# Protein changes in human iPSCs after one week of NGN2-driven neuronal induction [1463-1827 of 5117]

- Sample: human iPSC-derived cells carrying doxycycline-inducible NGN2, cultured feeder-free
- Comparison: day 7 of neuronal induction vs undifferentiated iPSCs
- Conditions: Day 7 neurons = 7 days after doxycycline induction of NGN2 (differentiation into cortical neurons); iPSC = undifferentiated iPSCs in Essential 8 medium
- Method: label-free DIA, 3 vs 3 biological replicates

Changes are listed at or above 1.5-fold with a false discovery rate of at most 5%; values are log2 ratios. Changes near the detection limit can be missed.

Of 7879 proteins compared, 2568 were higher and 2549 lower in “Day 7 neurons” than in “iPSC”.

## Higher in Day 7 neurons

| symbol | protein id | protein name | log2 ratio |
| --- | --- | --- | --- |
| NEO1 | Q92859 | Neogenin | +2.4 |
| SESTD1 | Q86VW0 | SEC14 domain and spectrin repeat-containing protein 1 | +2.4 |
| DOCK3 | Q8IZD9 | Dedicator of cytokinesis protein 3 | +2.4 |
| MYO6 | Q9UM54 | Unconventional myosin-VI | +2.4 |
| UNC13B | O14795 | Protein unc-13 homolog B | +2.4 |
| GUK1 | Q16774 | Guanylate kinase | +2.4 |
| AGAP1 | Q9UPQ3 | Arf-GAP with GTPase, ANK repeat and PH domain-containing protein 1 | +2.4 |
| CADM1 | Q9BY67 | Cell adhesion molecule 1 | +2.4 |
| NEK7 | Q8TDX7 | Serine/threonine-protein kinase Nek7 | +2.4 |
| PACS2 | Q86VP3 | Phosphofurin acidic cluster sorting protein 2 | +2.4 |
| JAM2 | P57087 | Junctional adhesion molecule B | +2.4 |
| BPGM | P07738 | Bisphosphoglycerate mutase | +2.4 |
| PTMS | P20962 | Parathymosin | +2.3 |
| ATP6V0A1 | Q93050 | V-type proton ATPase 116 kDa subunit a 1 | +2.3 |
| DYNC1H1 | Q14204 | Cytoplasmic dynein 1 heavy chain 1 | +2.3 |
| RAP2A | P10114 | Ras-related protein Rap-2a | +2.3 |
| LRRTM4 | Q86VH4 | Leucine-rich repeat transmembrane neuronal protein 4 | +2.3 |
| SBF1 | O95248 | Myotubularin-related protein 5 | +2.3 |
| ACSS2 | Q9NR19 | Acetyl-coenzyme A synthetase, cytoplasmic | +2.3 |
| CLTB | P09497 | Clathrin light chain B | +2.3 |
| NEGR1 | Q7Z3B1 | Neuronal growth regulator 1 | +2.3 |
| B3GAT3 | O94766 | Galactosylgalactosylxylosylprotein 3-beta-glucuronosyltransferase 3 | +2.3 |
| PIK3C2B | O00750 | Phosphatidylinositol 4-phosphate 3-kinase C2 domain-containing subunit beta | +2.3 |
| IQSEC1 | Q6DN90 | IQ motif and SEC7 domain-containing protein 1 | +2.3 |
| DYNC1LI2 | O43237 | Cytoplasmic dynein 1 light intermediate chain 2 | +2.3 |
| GPD1L | Q8N335 | Glycerol-3-phosphate dehydrogenase 1-like protein | +2.3 |
| MCFD2 | Q8NI22 | Multiple coagulation factor deficiency protein 2 | +2.3 |
| EPB41 | P11171 | Protein 4.1 | +2.3 |
| TMX4 | Q9H1E5 | Thioredoxin-related transmembrane protein 4 | +2.3 |
| PPTC7 | Q8NI37 | Protein phosphatase PTC7 homolog | +2.3 |
| TRAF3 | Q13114 | TNF receptor-associated factor 3 | +2.3 |
| NSF | P46459 | Vesicle-fusing ATPase | +2.3 |
| TUBA4A | P68366 | Tubulin alpha-4A chain | +2.3 |
| DPP7 | Q9UHL4 | Dipeptidyl peptidase 2 | +2.3 |
| LETMD1 | Q6P1Q0 | LETM1 domain-containing protein 1 | +2.3 |
| ASAP1 | Q9ULH1 | Arf-GAP with SH3 domain, ANK repeat and PH domain-containing protein 1 | +2.3 |
| HSPA4L | O95757 | Heat shock 70 kDa protein 4L | +2.3 |
| NCOA7 | Q8NI08 | Nuclear receptor coactivator 7 | +2.3 |
| FAM200C | Q8IZ13 | Protein FAM200C | +2.3 |
| LIN7A | O14910 | Protein lin-7 homolog A | +2.3 |
| INPP4A | Q96PE3 | Inositol polyphosphate-4-phosphatase type I A | +2.3 |
| MARK1 | Q9P0L2 | Serine/threonine-protein kinase MARK1 | +2.3 |
| HID1 | Q8IV36 | Protein HID1 | +2.3 |
| ZNF428 | Q96B54 | Zinc finger protein 428 | +2.3 |
| WDR7 | Q9Y4E6 | WD repeat-containing protein 7 | +2.3 |
| NMT2 | O60551 | Glycylpeptide N-tetradecanoyltransferase 2 | +2.3 |
| CLSTN3 | Q9BQT9 | Calsyntenin-3 | +2.3 |
| FAM174A | Q8TBP5 | Membrane protein FAM174A | +2.3 |
| APOOL | Q6UXV4 | MICOS complex subunit MIC27 | +2.3 |
| TUBB2A | Q13885 | Tubulin beta-2A chain | +2.3 |
| DST | Q03001 | Dystonin | +2.3 |
| DOCK11 | Q5JSL3 | Dedicator of cytokinesis protein 11 | +2.3 |
| HRAS | P01112 | GTPase HRas | +2.3 |
| CYLD | Q9NQC7 | Ubiquitin carboxyl-terminal hydrolase CYLD | +2.3 |
| RABEP1 | Q15276 | Rab GTPase-binding effector protein 1 | +2.3 |
| DYNLT1 | P63172 | Dynein light chain Tctex-type 1 | +2.3 |
| CCDC22 | O60826 | Coiled-coil domain-containing protein 22 | +2.3 |
| GMIP | Q9P107 | GEM-interacting protein | +2.2 |
| GNAI1 | P63096 | Guanine nucleotide-binding protein G(i) subunit alpha-1 | +2.2 |
| CEP170 | Q5SW79 | Centrosomal protein of 170 kDa | +2.2 |
| MINDY1 | Q8N5J2 | Ubiquitin carboxyl-terminal hydrolase MINDY-1 | +2.2 |
| RNF170 | Q96K19 | E3 ubiquitin-protein ligase RNF170 | +2.2 |
| PDIA5 | Q14554 | Protein disulfide-isomerase A5 | +2.2 |
| MYO9A | B2RTY4 | Unconventional myosin-IXa | +2.2 |
| ABAT | P80404 | 4-aminobutyrate aminotransferase, mitochondrial | +2.2 |
| IFIT5 | Q13325 | Interferon-induced protein with tetratricopeptide repeats 5 | +2.2 |
| ZEB2 | O60315 | Zinc finger E-box-binding homeobox 2 | +2.2 |
| TMSB15A/TMSB15B/TMSB15C | P0CG34 | Thymosin beta-15A | +2.2 |
| SMAP2 | Q8WU79 | Stromal membrane-associated protein 2 | +2.2 |
| ASAH1 | Q13510 | Acid ceramidase | +2.2 |
| CDS2 | O95674 | Phosphatidate cytidylyltransferase 2 | +2.2 |
| CLCN6 | P51797 | H(+)/Cl(-) exchange transporter 6 | +2.2 |
| CAP2 | P40123 | Adenylyl cyclase-associated protein 2 | +2.2 |
| MOB3A | Q96BX8 | MOB kinase activator 3A | +2.2 |
| MYO18A | Q92614 | Unconventional myosin-XVIIIa | +2.2 |
| SH3BGRL2 | Q9UJC5 | SH3 domain-binding glutamic acid-rich-like protein 2 | +2.2 |
| PLEKHH3 | Q7Z736 | Pleckstrin homology domain-containing family H member 3 | +2.2 |
| TSPYL4 | Q9UJ04 | Testis-specific Y-encoded-like protein 4 | +2.2 |
| Mgu | P10746 | Uroporphyrinogen-III synthase | +2.2 |
| AKT1 | P31749 | RAC-alpha serine/threonine-protein kinase | +2.2 |
| GGT7 | Q9UJ14 | Glutathione hydrolase 7 | +2.2 |
| ARSF | P54793 | Arylsulfatase F | +2.2 |
| NECAP1 | Q8NC96 | Adaptin ear-binding coat-associated protein 1 | +2.2 |
| TTC28 | Q96AY4 | Tetratricopeptide repeat protein 28 | +2.2 |
| AMPH | P49418 | Amphiphysin | +2.2 |
| MAPK10 | P53779 | Mitogen-activated protein kinase 10 | +2.2 |
| CALM1/CALM2/CALM3 | P0DP23 | Calmodulin-1 | +2.2 |
| CCP110 | O43303 | Centriolar coiled-coil protein of 110 kDa | +2.2 |
| SNX18 | Q96RF0 | Sorting nexin-18 | +2.2 |
| SCCPDH | Q8NBX0 | Saccharopine dehydrogenase-like oxidoreductase | +2.2 |
| PDPK1 | O15530 | 3-phosphoinositide-dependent protein kinase 1 | +2.2 |
| DCTN1 | Q14203 | Dynactin subunit 1 | +2.2 |
| UNC13A | Q9UPW8 | Protein unc-13 homolog A | +2.2 |
| ARSB | P15848 | Arylsulfatase B | +2.2 |
| TUBA1A | Q71U36 | Tubulin alpha-1A chain | +2.2 |
| GSDME | O60443 | Gasdermin-E | +2.2 |
| PFKM | P08237 | ATP-dependent 6-phosphofructokinase, muscle type | +2.2 |
| H1-10 | Q92522 | Histone H1.10 | +2.2 |
| PYGM | P11217 | Glycogen phosphorylase, muscle form | +2.2 |
| FAM171A2 | A8MVW0 | Protein FAM171A2 | +2.2 |
| INPP5F | Q9Y2H2 | Phosphatidylinositide phosphatase SAC2 | +2.2 |
| CD63 | P08962 | CD63 antigen | +2.2 |
| GLRX | P35754 | Glutaredoxin-1 | +2.2 |
| FHIT | P49789 | Bis(5'-adenosyl)-triphosphatase | +2.1 |
| TOR2A | Q5JU69 | Torsin-2A | +2.1 |
| AGPAT4 | Q9NRZ5 | 1-acyl-sn-glycerol-3-phosphate acyltransferase delta | +2.1 |

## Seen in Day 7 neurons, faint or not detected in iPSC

| gene | accession | protein | replicates detected |
| --- | --- | --- | --- |
| PIK3R3 | Q92569 | Phosphatidylinositol 3-kinase regulatory subunit gamma | 3/3 |
| RGS7 | P49802 | Regulator of G-protein signaling 7 | 3/3 |
| CCDC120 | Q96HB5 | Coiled-coil domain-containing protein 120 | 3/3 |
| CPNE7 | Q9UBL6 | Copine-7 | 3/3 |
| TLNRD1 | Q9H1K6 | Talin rod domain-containing protein 1 | 3/3 |
| CLIP3 | Q96DZ5 | CAP-Gly domain-containing linker protein 3 | 3/3 |
| TMTC2 | Q8N394 | Protein O-mannosyl-transferase TMTC2 | 3/3 |
| FRMPD3 | Q5JV73 | FERM and PDZ domain-containing protein 3 | 3/3 |
| PLCXD3 | Q63HM9 | PI-PLC X domain-containing protein 3 | 3/3 |
| TENM2 | Q9NT68 | Teneurin-2 | 3/3 |
| CNR1 | P21554 | Cannabinoid receptor 1 | 3/3 |
| SHD | Q96IW2 | SH2 domain-containing adapter protein D | 3/3 |
| DUSP8 | Q13202 | Dual specificity protein phosphatase 8 | 3/3 |
| TMEM62 | Q0P6H9 | Transmembrane protein 62 | 3/3 |
| SEMA3D | O95025 | Semaphorin-3D | 3/3 |
| RAPGEF4 | Q8WZA2 | Rap guanine nucleotide exchange factor 4 | 3/3 |
| SPOCK2 | Q92563 | Testican-2 | 3/3 |
| PCLO | Q9Y6V0 | Protein piccolo | 3/3 |
| ZNF740 | Q8NDX6 | Zinc finger protein 740 | 3/3 |
| MPPED2 | Q15777 | Metallophosphoesterase MPPED2 | 3/3 |
| BMPER | Q8N8U9 | BMP-binding endothelial regulator protein | 3/3 |
| TTC39A | Q5SRH9 | Tetratricopeptide repeat protein 39A | 3/3 |
| MSANTD7 | A0A1W2PQ72 | Myb/SANT-like DNA-binding domain-containing protein 7 | 3/3 |
| FJX1 | Q86VR8 | Four-jointed box protein 1 | 3/3 |
| PDE4D | Q08499 | 3',5'-cyclic-AMP phosphodiesterase 4D | 3/3 |
| RHOQ | P17081 | Rho-related GTP-binding protein RhoQ | 3/3 |
| PAPPA2 | Q9BXP8 | Pappalysin-2 | 3/3 |
| SPIRE2 | Q8WWL2 | Protein spire homolog 2 | 3/3 |
| ARHGEF17 | Q96PE2 | Rho guanine nucleotide exchange factor 17 | 3/3 |
| SLC36A1 | Q7Z2H8 | Proton-coupled amino acid transporter 1 | 3/3 |
| RBL2 | Q08999 | Retinoblastoma-like protein 2 | 3/3 |
| PCDH10 | Q9P2E7 | Protocadherin-10 | 3/3 |
| PRSS23 | O95084 | Serine protease 23 | 3/3 |
| RASSF5 | Q8WWW0 | Ras association domain-containing protein 5 | 3/3 |
| FAM13A | O94988 | Protein FAM13A | 3/3 |
| SGSM2 | O43147 | Small G protein signaling modulator 2 | 3/3 |
| FAM241A | Q8N8J7 | Uncharacterized protein FAM241A | 3/3 |
| IQSEC3 | Q9UPP2 | IQ motif and SEC7 domain-containing protein 3 | 3/3 |
| GDF11 | O95390 | Growth/differentiation factor 11 | 3/3 |
| SAMD11 | Q96NU1 | Sterile alpha motif domain-containing protein 11 | 3/3 |
| AKAP6 | Q13023 | A-kinase anchor protein 6 | 3/3 |
| LRP1B | Q9NZR2 | Low-density lipoprotein receptor-related protein 1B | 3/3 |
| PKNOX2 | Q96KN3 | Homeobox protein PKNOX2 | 3/3 |
| CUEDC1 | Q9NWM3 | CUE domain-containing protein 1 | 3/3 |
| CNTN5 | O94779 | Contactin-5 | 3/3 |
| RGS3 | P49796 | Regulator of G-protein signaling 3 | 3/3 |
| ALG14 | Q96F25 | UDP-N-acetylglucosamine transferase subunit ALG14 | 3/3 |
| ZNF160 | Q9HCG1 | Zinc finger protein 160 | 3/3 |
| JAG2 | Q9Y219 | Protein jagged-2 | 3/3 |

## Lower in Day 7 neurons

| gene | accession | description | log2 ratio |
| --- | --- | --- | --- |
| SALL1 | Q9NSC2 | Sal-like protein 1 | -1.9 |
| TJP1 | Q07157 | Tight junction protein 1 | -1.9 |
| GPN3 | Q9UHW5 | GPN-loop GTPase 3 | -1.9 |
| PLOD2 | O00469 | Procollagen-lysine,2-oxoglutarate 5-dioxygenase 2 | -1.9 |
| CAPN15 | O75808 | Calpain-15 | -1.9 |
| GLMP | Q8WWB7 | Glycosylated lysosomal membrane protein | -1.9 |
| RLIG1 | Q8N999 | RNA ligase 1 | -1.9 |
| IMPA2 | O14732 | Inositol monophosphatase 2 | -1.9 |
| EEF1AKMT4 | P0DPD7 | EEF1A lysine methyltransferase 4 | -1.9 |
| RRM1 | P23921 | Ribonucleoside-diphosphate reductase large subunit | -1.9 |
| FZD2 | Q14332 | Frizzled-2 | -1.9 |
| ATR | Q13535 | Serine/threonine-protein kinase ATR | -1.9 |
| LMCD1 | Q9NZU5 | LIM and cysteine-rich domains protein 1 | -1.9 |
| RBM19 | Q9Y4C8 | Probable RNA-binding protein 19 | -1.9 |
| ZNF146 | Q15072 | Zinc finger protein OZF | -1.9 |
| BMPR1A | P36894 | Bone morphogenetic protein receptor type-1A | -1.9 |
| OBI1 | Q5W0B1 | ORC ubiquitin ligase 1 | -1.9 |
| MOV10 | Q9HCE1 | Helicase MOV-10 | -1.9 |
| SMC2 | O95347 | Structural maintenance of chromosomes protein 2 | -1.9 |
| CETN3 | O15182 | Centrin-3 | -1.9 |
| RHPN2 | Q8IUC4 | Rhophilin-2 | -1.9 |
| KIAA1671 | Q9BY89 | Uncharacterized protein KIAA1671 | -1.9 |
| RRBP1 | Q9P2E9 | Ribosome-binding protein 1 | -1.9 |
| EMG1 | Q92979 | Ribosomal RNA small subunit methyltransferase NEP1 | -1.9 |
| STAT5B | P51692 | Signal transducer and activator of transcription 5B | -1.9 |
| SPTLC1 | O15269 | Serine palmitoyltransferase 1 | -1.9 |
| PLCB3 | Q01970 | 1-phosphatidylinositol 4,5-bisphosphate phosphodiesterase beta-3 | -1.9 |
| TEAD3 | Q99594 | Transcriptional enhancer factor TEF-5 | -1.9 |
| ITPK1 | Q13572 | Inositol-tetrakisphosphate 1-kinase | -1.9 |
| SERBP1 | Q8NC51 | SERPINE1 mRNA-binding protein 1 | -1.9 |
| ZNF93 | P35789 | Zinc finger protein 93 | -1.9 |
| HAT1 | O14929 | Histone acetyltransferase type B catalytic subunit | -1.9 |
| PPAN | Q9NQ55 | Suppressor of SWI4 1 homolog | -1.9 |
| FLNB | O75369 | Filamin-B | -1.9 |
| CDC123 | O75794 | Translation initiation factor eIF2 assembly protein | -1.9 |
| LRRFIP1 | Q32MZ4 | Leucine-rich repeat flightless-interacting protein 1 | -1.9 |
| ADAM17 | P78536 | Disintegrin and metalloproteinase domain-containing protein 17 | -1.9 |
| TRIP10 | Q15642 | Cdc42-interacting protein 4 | -1.9 |
| DNMT3A | Q9Y6K1 | DNA (cytosine-5)-methyltransferase 3A | -1.9 |
| IRF2BPL | Q9H1B7 | Probable E3 ubiquitin-protein ligase IRF2BPL | -1.9 |
| DAG1 | Q14118 | Dystroglycan 1 | -1.9 |
| ALAS1 | P13196 | 5-aminolevulinate synthase, non-specific, mitochondrial | -1.9 |
| SHROOM3 | Q8TF72 | Protein Shroom3 | -1.9 |
| MPLKIP | Q8TAP9 | M-phase-specific PLK1-interacting protein | -1.9 |
| VRK2 | Q86Y07 | Serine/threonine-protein kinase VRK2 | -1.9 |
| ZC3H15 | Q8WU90 | Zinc finger CCCH domain-containing protein 15 | -1.9 |
| MTREX | P42285 | Exosome RNA helicase MTR4 | -1.9 |
| HAUS6 | Q7Z4H7 | HAUS augmin-like complex subunit 6 | -1.9 |
| WDR43 | Q15061 | WD repeat-containing protein 43 | -1.9 |
| KATNA1 | O75449 | Katanin p60 ATPase-containing subunit A1 | -1.9 |
| POGLUT3 | Q7Z4H8 | Protein O-glucosyltransferase 3 | -1.8 |
| NOP14 | P78316 | Nucleolar protein 14 | -1.8 |
| MKLN1 | Q9UL63 | Muskelin | -1.8 |
| FKBP10 | Q96AY3 | Peptidyl-prolyl cis-trans isomerase FKBP10 | -1.8 |
| FNDC3B | Q53EP0 | Fibronectin type III domain-containing protein 3B | -1.8 |
| NIFK | Q9BYG3 | MKI67 FHA domain-interacting nucleolar phosphoprotein | -1.8 |
| RNF114 | Q9Y508 | E3 ubiquitin-protein ligase RNF114 | -1.8 |
| WRAP53 | Q9BUR4 | Telomerase Cajal body protein 1 | -1.8 |
| PYGL | P06737 | Glycogen phosphorylase, liver form | -1.8 |
| B3GALT1 | Q9Y5Z6 | Beta-1,3-galactosyltransferase 1 | -1.8 |
| DSN1 | Q9H410 | Kinetochore-associated protein DSN1 homolog | -1.8 |
| LSG1 | Q9H089 | Large subunit GTPase 1 homolog | -1.8 |
| USP13 | Q92995 | Ubiquitin carboxyl-terminal hydrolase 13 | -1.8 |
| SLC27A3 | Q5K4L6 | Long-chain fatty acid transport protein 3 | -1.8 |
| FSTL1 | Q12841 | Follistatin-related protein 1 | -1.8 |
| PLIN3 | O60664 | Perilipin-3 | -1.8 |
| C8orf33 | Q9H7E9 | UPF0488 protein C8orf33 | -1.8 |
| PIK3C2A | O00443 | Phosphatidylinositol 4-phosphate 3-kinase C2 domain-containing subunit alpha | -1.8 |
| SPINDOC | Q9BUA3 | Spindlin interactor and repressor of chromatin-binding protein | -1.8 |
| HACL1 | Q9UJ83 | 2-hydroxyacyl-CoA lyase 1 | -1.8 |
| DDX18 | Q9NVP1 | ATP-dependent RNA helicase DDX18 | -1.8 |
| PCGF6 | Q9BYE7 | Polycomb group RING finger protein 6 | -1.8 |
| CTDSPL2 | Q05D32 | CTD small phosphatase-like protein 2 | -1.8 |
| SLC16A1 | P53985 | Monocarboxylate transporter 1 | -1.8 |
| HLA-A | P04439 | HLA class I histocompatibility antigen, A alpha chain | -1.8 |
| TMEM165 | Q9HC07 | Putative divalent cation/proton antiporter TMEM165 | -1.8 |
| RFC4 | P35249 | Replication factor C subunit 4 | -1.8 |
| HAUS8 | Q9BT25 | HAUS augmin-like complex subunit 8 | -1.8 |
| PLEKHG3 | A1L390 | Pleckstrin homology domain-containing family G member 3 | -1.8 |
| SEPHS1 | P49903 | Selenide, water dikinase 1 | -1.8 |
| HS3ST3B1/HS3ST3A1 | Q9Y662 | Heparan sulfate glucosamine 3-O-sulfotransferase 3B1 | -1.8 |
| PNO1 | Q9NRX1 | RNA-binding protein PNO1 | -1.8 |
| TPM1 | P09493 | Tropomyosin alpha-1 chain | -1.8 |
| CACHD1 | Q5VU97 | VWFA and cache domain-containing protein 1 | -1.8 |
| IQGAP2 | Q13576 | Ras GTPase-activating-like protein IQGAP2 | -1.8 |
| NEDD1 | Q8NHV4 | Protein NEDD1 | -1.8 |
| FTSJ3 | Q8IY81 | pre-rRNA 2'-O-ribose RNA methyltransferase FTSJ3 | -1.8 |
| FKBP14 | Q9NWM8 | Peptidyl-prolyl cis-trans isomerase FKBP14 | -1.8 |
| MGA | Q8IWI9 | MAX gene-associated protein | -1.8 |
| ATG4C | Q96DT6 | Cysteine protease ATG4C | -1.8 |
| CCNH | P51946 | Cyclin-H | -1.8 |
| ZFAND5 | O76080 | AN1-type zinc finger protein 5 | -1.8 |
| GGA2 | Q9UJY4 | ADP-ribosylation factor-binding protein GGA2 | -1.8 |
| AKT1S1 | Q96B36 | Proline-rich AKT1 substrate 1 | -1.8 |
| NVL | O15381 | Nuclear valosin-containing protein-like | -1.8 |
| PRORP | O15091 | Mitochondrial ribonuclease P catalytic subunit | -1.8 |
| FHL3 | Q13643 | Four and a half LIM domains protein 3 | -1.8 |
| KRT18 | P05783 | Keratin, type I cytoskeletal 18 | -1.8 |
| SH3BP1 | Q9Y3L3 | SH3 domain-binding protein 1 | -1.8 |
| CSRP1 | P21291 | Cysteine and glycine-rich protein 1 | -1.8 |
| DHX37 | Q8IY37 | Probable ATP-dependent RNA helicase DHX37 | -1.8 |
| SLC38A2 | Q96QD8 | Sodium-coupled neutral amino acid symporter 2 | -1.8 |
| RFC2 | P35250 | Replication factor C subunit 2 | -1.8 |
| RFC5 | P40937 | Replication factor C subunit 5 | -1.8 |
| KRI1 | Q8N9T8 | Protein KRI1 homolog | -1.7 |

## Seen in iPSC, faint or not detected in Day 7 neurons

| gene | accession | name | replicates detected |
| --- | --- | --- | --- |
| TMEM183A | Q8IXX5 | Transmembrane protein 183A | 3/3 |
| MIDEAS | Q6PJG2 | Mitotic deacetylase-associated SANT domain protein | 3/3 |
| KLHDC7A | Q5VTJ3 | Kelch domain-containing protein 7A | 3/3 |
| EGFL7 | Q9UHF1 | Epidermal growth factor-like protein 7 | 3/3 |
| METTL25 | Q8N6Q8 | Probable methyltransferase-like protein 25 | 3/3 |
| ZNF444 | Q8N0Y2 | Zinc finger protein 444 | 3/3 |
| TET1 | Q8NFU7 | Methylcytosine dioxygenase TET1 | 3/3 |
| ZBTB39 | O15060 | Zinc finger and BTB domain-containing protein 39 | 3/3 |
| CDC45 | O75419 | Cell division control protein 45 homolog | 3/3 |
| GRHL2 | Q6ISB3 | Grainyhead-like protein 2 homolog | 3/3 |
| LAD1 | O00515 | Ladinin-1 | 3/3 |
| ESRRA | P11474 | Steroid hormone receptor ERR1 | 3/3 |
| FOXD3 | Q9UJU5 | Forkhead box protein D3 | 3/3 |
| MMS22L | Q6ZRQ5 | Protein MMS22-like | 3/3 |
| CGAS | Q8N884 | Cyclic GMP-AMP synthase | 3/3 |
| SGO2 | Q562F6 | Shugoshin 2 | 3/3 |
| PLEKHG4B | Q96PX9 | Pleckstrin homology domain-containing family G member 4B | 3/3 |
| FOXO1 | Q12778 | Forkhead box protein O1 | 3/3 |
| MARCHF7 | Q9H992 | E3 ubiquitin-protein ligase MARCHF7 | 3/3 |
| DDB2 | Q92466 | DNA damage-binding protein 2 | 3/3 |
| GBX2 | P52951 | Homeobox protein GBX-2 | 3/3 |
| RPS6KA4 | O75676 | Ribosomal protein S6 kinase alpha-4 | 3/3 |
| MOB3B | Q86TA1 | MOB kinase activator 3B | 3/3 |
| ADAMTS1 | Q9UHI8 | A disintegrin and metalloproteinase with thrombospondin motifs 1 | 3/3 |
| FAR2 | Q96K12 | Fatty acyl-CoA reductase 2 | 3/3 |
| ARHGEF4 | Q9NR80 | Rho guanine nucleotide exchange factor 4 | 3/3 |
| MATN2 | O00339 | Matrilin-2 | 3/3 |
| ALMS1 | Q8TCU4 | Centrosome-associated protein ALMS1 | 3/3 |
| DNTTIP1 | Q9H147 | Deoxynucleotidyltransferase terminal-interacting protein 1 | 3/3 |
| HJURP | Q8NCD3 | Holliday junction recognition protein | 3/3 |
| YAE1 | Q9NRH1 | Protein YAE1 homolog | 3/3 |
| TMT1B | Q6UX53 | Thiol S-methyltransferase TMT1B | 3/3 |
| FZD5 | Q13467 | Frizzled-5 | 3/3 |
| CCDC85B | Q15834 | Coiled-coil domain-containing protein 85B | 3/3 |
| CSPG4 | Q6UVK1 | Chondroitin sulfate proteoglycan 4 | 3/3 |
| CDCA3 | Q99618 | Cell division cycle-associated protein 3 | 3/3 |
| BRIP1 | Q9BX63 | Fanconi anemia group J protein | 3/3 |
| SCNM1 | Q9BWG6 | Sodium channel modifier 1 | 3/3 |
| COL1A2 | P08123 | Collagen alpha-2(I) chain | 3/3 |
| CENPP | Q6IPU0 | Centromere protein P | 3/3 |
| SNAPC1 | Q16533 | snRNA-activating protein complex subunit 1 | 3/3 |
| ARL13B | Q3SXY8 | ADP-ribosylation factor-like protein 13B | 3/3 |
| SLC9A8 | Q9Y2E8 | Sodium/hydrogen exchanger 8 | 3/3 |
| DEF6 | Q9H4E7 | Differentially expressed in FDCP 6 homolog | 3/3 |
| KIF18A | Q8NI77 | Kinesin-like protein KIF18A | 3/3 |
| TIMP1 | P01033 | Metalloproteinase inhibitor 1 | 3/3 |
| SH2D4A | Q9H788 | SH2 domain-containing protein 4A | 3/3 |
| INPP5B | P32019 | Type II inositol 1,4,5-trisphosphate 5-phosphatase | 3/3 |
| RIPK4 | P57078 | Receptor-interacting serine/threonine-protein kinase 4 | 3/3 |
| USP44 | Q9H0E7 | Ubiquitin carboxyl-terminal hydrolase 44 | 3/3 |
| FBN3 | Q75N90 | Fibrillin-3 | 3/3 |
| RTKN2 | Q8IZC4 | Rhotekin-2 | 3/3 |
| CASP8 | Q14790 | Caspase-8 | 3/3 |
| RAD51C | O43502 | DNA repair protein RAD51 homolog 3 | 3/3 |
| TEAD2 | Q15562 | Transcriptional enhancer factor TEF-4 | 3/3 |
| HERC5 | Q9UII4 | E3 ISG15--protein ligase HERC5 | 3/3 |
| EXO1 | Q9UQ84 | Exonuclease 1 | 3/3 |
| COL4A1 | P02462 | Collagen alpha-1(IV) chain | 3/3 |
| THEMIS2 | Q5TEJ8 | Protein THEMIS2 | 3/3 |
| ZBTB17 | Q13105 | Zinc finger and BTB domain-containing protein 17 | 3/3 |
| SEMA3A | Q14563 | Semaphorin-3A | 3/3 |
| RHBDF2 | Q6PJF5 | Inactive rhomboid protein 2 | 3/3 |
| FANCA | O15360 | Fanconi anemia group A protein | 3/3 |
| DAB2 | P98082 | Disabled homolog 2 | 3/3 |
| USP37 | Q86T82 | Ubiquitin carboxyl-terminal hydrolase 37 | 3/3 |
| HROB | Q8N3J3 | Homologous recombination OB-fold protein | 3/3 |
| CCDC138 | Q96M89 | Coiled-coil domain-containing protein 138 | 3/3 |
| ZNF16 | P17020 | Zinc finger protein 16 | 3/3 |
| TEC | P42680 | Tyrosine-protein kinase Tec | 3/3 |
| EFCAB14 | O75071 | EF-hand calcium-binding domain-containing protein 14 | 3/3 |
| RMI1 | Q9H9A7 | RecQ-mediated genome instability protein 1 | 3/3 |
| FAM111A | Q96PZ2 | Serine protease FAM111A | 3/3 |
| ARNT | P27540 | Aryl hydrocarbon receptor nuclear translocator | 3/3 |
| SLC1A3 | P43003 | Excitatory amino acid transporter 1 | 3/3 |
| POLL | Q9UGP5 | DNA polymerase lambda | 3/3 |
| PRKCQ | Q04759 | Protein kinase C theta type | 3/3 |
| NPAT | Q14207 | Protein NPAT | 3/3 |
| GALNT3 | Q14435 | Polypeptide N-acetylgalactosaminyltransferase 3 | 3/3 |
| WNT5B | Q9H1J7 | Protein Wnt-5b | 3/3 |
| TTC7A | Q9ULT0 | Tetratricopeptide repeat protein 7A | 3/3 |
| GALNT10 | Q86SR1 | Polypeptide N-acetylgalactosaminyltransferase 10 | 3/3 |
| TFE3 | P19532 | Transcription factor E3 | 3/3 |
| MMACHC | Q9Y4U1 | Cyanocobalamin reductase / alkylcobalamin dealkylase | 3/3 |
| SPOP | O43791 | Speckle-type POZ protein | 3/3 |
| VGLL4 | Q14135 | Transcription cofactor vestigial-like protein 4 | 3/3 |
| MYLK | Q15746 | Myosin light chain kinase, smooth muscle | 3/3 |
| FANCE | Q9HB96 | Fanconi anemia group E protein | 3/3 |
| PALB2 | Q86YC2 | Partner and localizer of BRCA2 | 3/3 |
| TICRR | Q7Z2Z1 | Treslin | 3/3 |
| PLEKHA2 | Q9HB19 | Pleckstrin homology domain-containing family A member 2 | 3/3 |
| GPATCH2 | Q9NW75 | G patch domain-containing protein 2 | 3/3 |
| CDK10 | Q15131 | Cyclin-dependent kinase 10 | 3/3 |
| TAP2 | Q03519 | Antigen peptide transporter 2 | 3/3 |
| PLEKHA7 | Q6IQ23 | Pleckstrin homology domain-containing family A member 7 | 3/3 |
| RAD54B | Q9Y620 | DNA repair and recombination protein RAD54B | 3/3 |
| CRTC2 | Q53ET0 | CREB-regulated transcription coactivator 2 | 3/3 |
| NANP | Q8TBE9 | N-acylneuraminate-9-phosphatase | 3/3 |
| ZNF302 | Q9NR11 | Zinc finger protein 302 | 3/3 |
| NFATC3 | Q12968 | Nuclear factor of activated T-cells, cytoplasmic 3 | 3/3 |
| C15orf39 | Q6ZRI6 | Uncharacterized protein C15orf39 | 3/3 |
| HELB | Q8NG08 | DNA helicase B | 3/3 |
| TSHZ3 | Q63HK5 | Teashirt homolog 3 | 3/3 |
| TMEM39A | Q9NV64 | Transmembrane protein 39A | 3/3 |
| CDT1 | Q9H211 | DNA replication factor Cdt1 | 3/3 |
| RAB42 | Q8N4Z0 | Ras-related protein Rab-42 | 3/3 |